adhE (Aldehyde-alcohol dehydrogenase), Citrobacter rodentium

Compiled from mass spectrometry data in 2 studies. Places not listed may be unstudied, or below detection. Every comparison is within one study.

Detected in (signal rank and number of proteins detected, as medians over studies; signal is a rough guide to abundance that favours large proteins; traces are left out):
- colon epithelium (Mus musculus with Citrobacter rodentium)	#1600 of 6300 (1 study)

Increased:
- wild-type C. rodentium-attached cells (6 dpi) vs uninfected, in EpCAM+ colonic epithelial cells sorted from distal colon of C57BL/6 mice: 18× (n=3)
- CRM12 C. rodentium-attached cells (6 dpi) vs uninfected, in EpCAM+ colonic epithelial cells sorted from distal colon of C57BL/6 mice: 6.5× (n=3)
- C. rodentium-attached vs non-attached cells, wild-type infection at 6 dpi, in EpCAM+ colonic epithelial cells sorted from distal colon of C57BL/6 mice: 9.9× (n=3)
- C. rodentium-attached vs non-attached cells, CRM12 infection at 6 dpi, in EpCAM+ colonic epithelial cells sorted from distal colon of C57BL/6 mice: 4.5× (n=3)